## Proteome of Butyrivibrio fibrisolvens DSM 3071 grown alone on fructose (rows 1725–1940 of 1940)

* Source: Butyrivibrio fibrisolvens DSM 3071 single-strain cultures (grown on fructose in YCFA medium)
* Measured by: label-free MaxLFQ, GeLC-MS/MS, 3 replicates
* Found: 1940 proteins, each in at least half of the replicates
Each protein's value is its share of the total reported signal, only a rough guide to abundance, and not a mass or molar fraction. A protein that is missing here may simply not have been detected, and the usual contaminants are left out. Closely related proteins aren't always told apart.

1725. SHI34638.1, hypothetical protein SAMN02745229_02937; 15 ppm, detected in 2 of 3
1726. SHH04846.1, hypothetical protein SAMN02745229_00086; 15 ppm, detected in 2 of 3
1727. SHI13373.1, DNA-binding response regulator, OmpR family, contains REC and winged-helix (wHTH) domain; 15 ppm, detected in 2 of 3
1728. SHH03784.1, DNA segregation ATPase FtsK/SpoIIIE, S-DNA-T family; 15 ppm
1729. SHI34778.1, tRNA1Val (adenine37-N6)-methyltransferase; 15 ppm, detected in 2 of 3
1730. SHH44238.1, hypothetical protein SAMN02745229_00455; 15 ppm, detected in 2 of 3
1731. SHI13559.1, hypothetical protein SAMN02745229_01626; 15 ppm
1732. SHH12975.1, zinc-ribbon domain-containing protein; 15 ppm, detected in 2 of 3
1733. SHI72965.1, hypothetical protein SAMN02745229_03535; 15 ppm
1734. SHI56339.1, ribonuclease P protein component; 15 ppm
1735. SHH94021.1, Right handed beta helix region; 14 ppm
1736. SHI18407.1, Sel1 repeat-containing protein; 14 ppm
1737. SHH90804.1, kanamycin kinase; 14 ppm, detected in 2 of 3
1738. SHH66470.1, Lysophospholipase L1; 14 ppm, detected in 2 of 3
1739. SHH88684.1, DNA mismatch repair protein MutS; 14 ppm
1740. SHI28487.1, Carbonic anhydrase or acetyltransferase, isoleucine patch superfamily; 14 ppm
1741. SHI20751.1, two component transcriptional regulator, LytTR family; 14 ppm, detected in 2 of 3
1742. SHI22526.1, uncharacterized protein SAMN02745229_02197; 14 ppm
1743. SHI48522.1, hypothetical protein SAMN02745229_03161; 14 ppm
1744. SHI12672.1, hypothetical protein SAMN02745229_01552; 14 ppm
1745. SHH90934.1, Predicted N-acetyltransferase YhbS; 14 ppm
1746. SHI12560.1, inner membrane protein; 14 ppm, detected in 2 of 3
1747. SHI10877.1, hypothetical protein SAMN02745229_01451; 14 ppm
1748. SHI10762.1, Superfamily II DNA or RNA helicase, SNF2 family; 14 ppm
1749. SHH42735.1, Phosphoribosyl 1,2-cyclic phosphodiesterase; 14 ppm, detected in 2 of 3
1750. SHH67545.1, Anti-sigma regulatory factor (Ser/Thr protein kinase); 13 ppm
1751. SHH92978.1, hypothetical protein SAMN02745229_01202; 13 ppm, detected in 2 of 3
1752. SHH90082.1, alpha-L-rhamnosidase; 13 ppm
1753. SHI27813.1, DNA helicase/exodeoxyribonuclease V, subunit A; 13 ppm
1754. SHI11258.1, hypothetical protein SAMN02745229_01477; 13 ppm, detected in 2 of 3
1755. SHI96506.1, Site-specific DNA recombinase; 13 ppm, detected in 2 of 3
1756. SHI17240.1, hypothetical protein SAMN02745229_01830; 13 ppm, detected in 2 of 3
1757. SHI96669.1, hypothetical protein SAMN02745229_03905; 13 ppm
1758. SHI11501.1, Haloacid dehalogenase-like hydrolase; 13 ppm, detected in 2 of 3
1759. SHH05252.1, hypothetical protein SAMN02745229_00096; 13 ppm, detected in 2 of 3
1760. SHH90568.1, Acetyltransferase (GNAT) family protein; 13 ppm
1761. SHH84741.1, sugar fermentation stimulation protein A; 13 ppm, detected in 2 of 3
1762. SHI23108.1, hypothetical protein SAMN02745229_02241; 13 ppm
1763. SHH67841.1, Acetyltransferase (GNAT) domain-containing protein; 13 ppm
1764. SHI55839.1, phosphoribosylanthranilate isomerase; 13 ppm, detected in 2 of 3
1765. SHI56149.1, ribosome-associated protein; 12 ppm
1766. SHI11545.1, large subunit ribosomal protein L35; 12 ppm, detected in 2 of 3
1767. SHH12444.1, putative aldouronate transport system permease protein; 12 ppm, detected in 2 of 3
1768. SHH94361.1, nicotinamide-nucleotide amidase; 12 ppm
1769. SHH52459.1, ATP-binding cassette, subfamily B; 12 ppm
1770. SHJ07951.1, 8-oxo-dGTP diphosphatase; 12 ppm
1771. SHI93652.1, Yip1 domain-containing protein; 12 ppm, detected in 2 of 3
1772. SHI28531.1, anti-sigma-28 factor, FlgM family; 12 ppm
1773. SHH43361.1, FHA domain-containing protein; 12 ppm
1774. SHH04175.1, energy-coupling factor transport system substrate-specific component; 12 ppm
1775. SHI25981.1, diguanylate cyclase (GGDEF) domain-containing protein; 12 ppm, detected in 2 of 3
1776. SHI80938.1, hypothetical protein SAMN02745229_03673; 11 ppm, detected in 2 of 3
1777. SHI13394.1, ABC-type multidrug transport system, ATPase and permease component; 11 ppm
1778. SHI04914.1, DNA-damage-inducible protein J; 11 ppm
1779. SHJ03275.1, BirA family transcriptional regulator, biotin operon repressor / biotin-[acetyl-CoA-carboxylase] ligase; 11 ppm, detected in 2 of 3
1780. SHH46093.1, hypothetical protein SAMN02745229_00497; 11 ppm, detected in 2 of 3
1781. SHH54410.1, Transcriptional regulator, contains XRE-family HTH domain; 11 ppm
1782. SHI32201.1, hypothetical protein SAMN02745229_02900; 11 ppm
1783. SHI20632.1, Fur family transcriptional regulator, ferric uptake regulator; 11 ppm
1784. SHI23179.1, hypothetical protein SAMN02745229_02251; 11 ppm
1785. SHH84221.1, small redox-active disulfide protein 2; 11 ppm, detected in 2 of 3
1786. SHI23024.1, putative protease; 11 ppm, detected in 2 of 3
1787. SHH41347.1, hypothetical protein SAMN02745229_00380; 11 ppm, detected in 2 of 3
1788. SHI35566.1, hypothetical protein SAMN02745229_02957; 11 ppm
1789. SHI17437.1, flagellar protein FliS; 10 ppm
1790. SHI20416.1, hypothetical protein SAMN02745229_02050; 10 ppm
1791. SHI95610.1, hypothetical protein SAMN02745229_03892; 10 ppm, detected in 2 of 3
1792. SHI82064.1, ribose transport system permease protein; 10 ppm, detected in 2 of 3
1793. SHH48122.1, tRNA (guanine37-N1)-methyltransferase; 10 ppm, detected in 2 of 3
1794. SHH11984.1, LytTr DNA-binding domain-containing protein; 10 ppm
1795. SHI28481.1, hypothetical protein SAMN02745229_02765; 10 ppm, detected in 2 of 3
1796. SHI79099.1, Acetyltransferase (GNAT) family protein; 9.9 ppm
1797. SHI25183.1, hypothetical protein SAMN02745229_02410; 9.9 ppm, detected in 2 of 3
1798. SHI25546.1, beta-N-acetylhexosaminidase; 9.9 ppm, detected in 2 of 3
1799. SHI12843.1, hydrogenase nickel incorporation protein HypA/HybF; 9.8 ppm
1800. SHI20185.1, Protein of unknown function; 9.7 ppm, detected in 2 of 3
1801. SHI15074.1, diguanylate cyclase (GGDEF) domain-containing protein; 9.6 ppm, detected in 2 of 3
1802. SHI28623.1, hypothetical protein SAMN02745229_02791; 9.5 ppm
1803. SHI76280.1, beta-glucosidase; 9.5 ppm
1804. SHH56735.1, Sensor_kinase_SpoOB-type, alpha-helical domain; 9.5 ppm, detected in 2 of 3
1805. SHI84219.1, hypothetical protein SAMN02745229_03716; 9.4 ppm, detected in 2 of 3
1806. SHH94440.1, cytidine deaminase; 9.2 ppm, detected in 2 of 3
1807. SHH48350.1, signal peptidase I; 9.2 ppm
1808. SHI25446.1, Ribosomal protein S18 acetylase RimI; 9.1 ppm, detected in 2 of 3
1809. SHH01729.1, protein of unknown function; 9.1 ppm, detected in 2 of 3
1810. SHI35058.1, hypothetical protein SAMN02745229_02946; 9.1 ppm, detected in 2 of 3
1811. SHI40441.1, 1-(5-phosphoribosyl)-5-[(5-phosphoribosylamino)methylideneamino] imidazole-4-carboxamide isomerase; 9.1 ppm, detected in 2 of 3
1812. SHI24606.1, hypothetical protein SAMN02745229_02366; 9 ppm, detected in 2 of 3
1813. SHH84482.1, diguanylate cyclase (GGDEF) domain-containing protein; 9 ppm, detected in 2 of 3
1814. SHI55142.1, hypothetical protein SAMN02745229_03256, partial; 8.9 ppm
1815. SHI27329.1, Protein of unknown function; 8.9 ppm
1816. SHI40075.1, Flavodoxin; 8.9 ppm, detected in 2 of 3
1817. SHI69538.1, transcriptional regulator, LytTR family; 8.8 ppm
1818. SHH52537.1, DNA-binding transcriptional regulator, MarR family; 8.8 ppm
1819. SHH42362.1, NADPH-dependent glutamate synthase beta chain; 8.8 ppm, detected in 2 of 3
1820. SHI33074.1, dolichol-phosphate mannosyltransferase; 8.7 ppm, detected in 2 of 3
1821. SHH06440.1, GH3 auxin-responsive promoter; 8.7 ppm, detected in 2 of 3
1822. SHI25065.1, ornithine carbamoyltransferase; 8.7 ppm, detected in 2 of 3
1823. SHI24693.1, hypothetical protein SAMN02745229_02378; 8.7 ppm
1824. SHI12935.1, hydrogenase expression/formation protein HypC; 8.7 ppm
1825. SHI60170.1, hypothetical protein SAMN02745229_03344; 8.6 ppm, detected in 2 of 3
1826. SHJ09078.1, LytTr DNA-binding domain-containing protein; 8.6 ppm, detected in 2 of 3
1827. SHJ02004.1, PD-(D/E)XK nuclease superfamily protein; 8.5 ppm, detected in 2 of 3
1828. SHI78757.1, Predicted acetyltransferase; 8.5 ppm, detected in 2 of 3
1829. SHI26101.1, ATP-dependent RNA helicase SUPV3L1/SUV3; 8.4 ppm, detected in 2 of 3
1830. SHI28970.1, LytTr DNA-binding domain-containing protein; 8.3 ppm
1831. SHJ05336.1, Flavodoxin; 8.3 ppm, detected in 2 of 3
1832. SHI03357.1, L-amino acid N-acyltransferase YncA; 8.2 ppm, detected in 2 of 3
1833. SHI24614.1, NTP pyrophosphatase, house-cleaning of non-canonical NTPs; 8.2 ppm, detected in 2 of 3
1834. SHH46227.1, G/U mismatch-specific uracil-DNA glycosylase; 8.1 ppm
1835. SHI17500.1, Membrane-bound acyltransferase YfiQ, involved in biofilm formation; 8.1 ppm, detected in 2 of 3
1836. SHI23069.1, hypothetical protein SAMN02745229_02236; 8 ppm, detected in 2 of 3
1837. SHI90093.1, replication restart DNA helicase PriA; 8 ppm, detected in 2 of 3
1838. SHI11445.1, hypothetical protein SAMN02745229_01491; 7.9 ppm, detected in 2 of 3
1839. SHI75641.1, transcriptional regulator, XRE family; 7.9 ppm, detected in 2 of 3
1840. SHI66244.1, hypothetical protein SAMN02745229_03422; 7.8 ppm, detected in 2 of 3
1841. SHI20380.1, hypothetical protein SAMN02745229_02044; 7.8 ppm, detected in 2 of 3
1842. SHH44842.1, hypothetical protein SAMN02745229_00469; 7.8 ppm, detected in 2 of 3
1843. SHH05285.1, looped-hinge helix DNA binding domain-containing protein, AbrB family; 7.7 ppm
1844. SHH87831.1, CubicO group peptidase, beta-lactamase class C family; 7.7 ppm, detected in 2 of 3
1845. SHI15664.1, flagellar basal-body rod protein FlgB; 7.7 ppm
1846. SHI17078.1, hypothetical protein SAMN02745229_01813; 7.7 ppm
1847. SHJ05423.1, ATP-binding cassette, subfamily B; 7.6 ppm
1848. SHI58621.1, DNA polymerase-3 subunit alpha; 7.5 ppm
1849. SHI95733.1, glutamate synthase (ferredoxin); 7.5 ppm
1850. SHH93056.1, hypothetical protein SAMN02745229_01205; 7.4 ppm, detected in 2 of 3
1851. SHJ05460.1, ABC-type multidrug transport system, ATPase and permease component; 7.4 ppm
1852. SHI32239.1, hypothetical protein SAMN02745229_02901; 7.4 ppm
1853. SHI62601.1, C_GCAxxG_C_C family probable redox protein; 7.2 ppm
1854. SHH05173.1, glyoxylase I family protein; 7.2 ppm
1855. SHI62196.1, Cu2+-exporting ATPase; 7.1 ppm
1856. SHI03104.1, exopolysaccharide biosynthesis polyprenyl glycosylphosphotransferase; 7 ppm
1857. SHH07258.1, NADPH-dependent FMN reductase; 7 ppm, detected in 2 of 3
1858. SHI65567.1, transcriptional regulator, TetR family; 7 ppm, detected in 2 of 3
1859. SHI27677.1, hypothetical protein SAMN02745229_02661; 7 ppm
1860. SHH49080.1, Signal transduction histidine kinase; 6.9 ppm
1861. SHI24246.1, hypothetical protein SAMN02745229_02323; 6.5 ppm, detected in 2 of 3
1862. SHH70567.1, hypothetical protein SAMN02745229_00882; 6.5 ppm
1863. SHI28598.1, methyl-accepting chemotaxis protein; 6.4 ppm, detected in 2 of 3
1864. SHH43576.1, hypothetical protein SAMN02745229_00440; 6.4 ppm
1865. SHI22937.1, hypothetical protein SAMN02745229_02219; 6.4 ppm, detected in 2 of 3
1866. SHI66350.1, Ribosomal protein S18 acetylase RimI; 6.3 ppm
1867. SHJ02094.1, hypothetical protein SAMN02745229_03982; 6.3 ppm
1868. SHJ04506.1, hypothetical protein SAMN02745229_04019; 6.3 ppm
1869. SHH90912.1, hypothetical protein SAMN02745229_01169; 6.2 ppm, detected in 2 of 3
1870. SHH07044.1, Cupin domain-containing protein; 6.2 ppm, detected in 2 of 3
1871. SHH45975.1, Branched-chain amino acid transport system / permease component; 6.1 ppm, detected in 2 of 3
1872. SHI69461.1, putative transposase; 6.1 ppm
1873. SHH44979.1, mutator mutT protein; 6.1 ppm, detected in 2 of 3
1874. SHI22235.1, Pimeloyl-ACP methyl ester carboxylesterase; 6 ppm, detected in 2 of 3
1875. SHI12923.1, hydrogenase maturation protein HypF; 6 ppm, detected in 2 of 3
1876. SHI21879.1, hypothetical protein SAMN02745229_02117; 5.8 ppm, detected in 2 of 3
1877. SHI75687.1, Phage-related protein; 5.8 ppm, detected in 2 of 3
1878. SHH01625.1, hypothetical protein SAMN02745229_00001; 5.8 ppm, detected in 2 of 3
1879. SHI35517.1, Glycosyltransferase family 36; 5.7 ppm, detected in 2 of 3
1880. SHI48439.1, ABC-type transport system involved in cytochrome bd biosynthesis, ATPase and permease components; 5.7 ppm
1881. SHI86625.1, type IV pilus assembly protein PilM; 5.6 ppm
1882. SHI29085.1, Acetyltransferase (GNAT) domain-containing protein; 5.6 ppm, detected in 2 of 3
1883. SHH04023.1, hypothetical protein SAMN02745229_00064; 5.5 ppm, detected in 2 of 3
1884. SHI20385.1, hypothetical protein SAMN02745229_02045; 5.5 ppm, detected in 2 of 3
1885. SHH47078.1, hypothetical protein SAMN02745229_00519; 5.4 ppm, detected in 2 of 3
1886. SHI82020.1, hypothetical protein SAMN02745229_03684; 5.4 ppm, detected in 2 of 3
1887. SHH47385.1, spermidine/putrescine transport system permease protein; 5.4 ppm
1888. SHI60264.1, hypothetical protein SAMN02745229_03346; 5.3 ppm
1889. SHI65711.1, Cys-tRNA(Pro) deacylase, prolyl-tRNA editing enzyme YbaK/EbsC; 5.1 ppm, detected in 2 of 3
1890. SHI53281.1, ATP synthase I chain; 5.1 ppm, detected in 2 of 3
1891. SHH94829.1, hypothetical protein SAMN02745229_01291; 5 ppm
1892. SHH90601.1, Uncharacterized conserved protein YbbK, DUF523 family; 4.9 ppm, detected in 2 of 3
1893. SHH02715.1, hypothetical protein SAMN02745229_00030; 4.6 ppm
1894. SHI18321.1, DNA-binding transcriptional regulator, FrmR family; 4.6 ppm, detected in 2 of 3
1895. SHI12853.1, ech hydrogenase subunit A; 4.6 ppm, detected in 2 of 3
1896. SHI22830.1, Uncharacterized membrane protein YfhO; 4.6 ppm
1897. SHH85254.1, Putative transposase, YhgA-like; 4.6 ppm, detected in 2 of 3
1898. SHH57383.1, O-acetyl-ADP-ribose deacetylase (regulator of RNase III), contains Macro domain; 4.4 ppm, detected in 2 of 3
1899. SHJ11597.1, Plasmid maintenance system killer protein; 4.4 ppm, detected in 2 of 3
1900. SHI31171.1, hypothetical protein SAMN02745229_02871; 4.3 ppm
1901. SHI03235.1, ABC-type bacteriocin/lantibiotic exporter, contains an N-terminal double-glycine peptidase domain; 4.2 ppm
1902. SHI23047.1, hypothetical protein SAMN02745229_02233; 4.2 ppm, detected in 2 of 3
1903. SHI24159.1, hypothetical protein SAMN02745229_02314; 4.1 ppm, detected in 2 of 3
1904. SHI04102.1, hypothetical protein SAMN02745229_01367; 4 ppm
1905. SHI27277.1, ribosomal-protein-alanine N-acetyltransferase; 3.9 ppm, detected in 2 of 3
1906. SHI28506.1, Flagellin FlgL; 3.9 ppm, detected in 2 of 3
1907. SHI03675.1, O-Antigen ligase; 3.9 ppm
1908. SHI12719.1, hypothetical protein SAMN02745229_01557; 3.8 ppm, detected in 2 of 3
1909. SHI59618.1, Exodeoxyribonuclease VII small subunit; 3.8 ppm, detected in 2 of 3
1910. SHI45607.1, sulfate permease, SulP family; 3.7 ppm
1911. SHI15587.1, hypothetical protein SAMN02745229_01720; 3.7 ppm, detected in 2 of 3
1912. SHI27225.1, Ribosomal protein S18 acetylase RimI; 3.7 ppm, detected in 2 of 3
1913. SHI27876.1, LytTr DNA-binding domain-containing protein; 3.6 ppm, detected in 2 of 3
1914. SHH92786.1, DNA-binding transcriptional regulator, XRE family; 3.4 ppm, detected in 2 of 3
1915. SHI55192.1, DNA segregation ATPase FtsK/SpoIIIE, S-DNA-T family; 3.2 ppm
1916. SHI13235.1, Transglutaminase-like superfamily protein; 3.2 ppm, detected in 2 of 3
1917. SHH93082.1, RNA polymerase, alpha chain C terminal domain; 3.1 ppm, detected in 2 of 3
1918. SHH03401.1, Polysaccharide biosynthesis C-terminal domain-containing protein; 3 ppm
1919. SHI37999.1, hypothetical protein SAMN02745229_02986; 3 ppm, detected in 2 of 3
1920. SHH84693.1, hypothetical protein SAMN02745229_00984; 3 ppm
1921. SHI27766.1, hypothetical protein SAMN02745229_02674; 2.9 ppm, detected in 2 of 3
1922. SHI20041.1, branched-chain amino acid transport system permease protein; 2.6 ppm, detected in 2 of 3
1923. SHI67592.1, Acetyltransferase (GNAT) family protein; 2.5 ppm, detected in 2 of 3
1924. SHI11343.1, ABC-type glycerol-3-phosphate transport system, substrate-binding protein; 2.4 ppm, detected in 2 of 3
1925. SHH93159.1, ATP-dependent DNA helicase RecQ; 2.4 ppm, detected in 2 of 3
1926. SHH83225.1, acyl carrier protein; 2.3 ppm
1927. SHI86861.1, protein of unknown function; 2.2 ppm
1928. SHH11148.1, hypothetical protein SAMN02745229_00253; 2.1 ppm
1929. SHI78311.1, 8-oxo-dGTP diphosphatase; 2 ppm, detected in 2 of 3
1930. SHI51613.1, hypothetical protein SAMN02745229_03204; 1.9 ppm, detected in 2 of 3
1931. SHH83887.1, Na+/melibiose symporter; 1.6 ppm
1932. SHI80538.1, EAL domain, c-di-GMP-specific phosphodiesterase class I (or its enzymatically inactive variant); 1.5 ppm, detected in 2 of 3
1933. SHH84025.1, Predicted acetyltransferase; 1.5 ppm, detected in 2 of 3
1934. SHI03877.1, hypothetical protein SAMN02745229_01355; 1.4 ppm, detected in 2 of 3
1935. SHI76377.1, TRAP transporter, 4TM/12TM fusion protein; 1.4 ppm, detected in 2 of 3
1936. SHI33292.1, exopolysaccharide biosynthesis polyprenyl glycosylphosphotransferase; 1.2 ppm, detected in 2 of 3
1937. SHI11729.1, hypothetical protein SAMN02745229_01518; 0.78 ppm, detected in 2 of 3
1938. SHH69265.1, methyl-accepting chemotaxis protein; 0.74 ppm, detected in 2 of 3
1939. SHI18597.1, N-terminal 7TM region of histidine kinase; 0.32 ppm, detected in 2 of 3
1940. SHI25301.1, ABC-type multidrug transport system, ATPase component; 0.28 ppm, detected in 2 of 3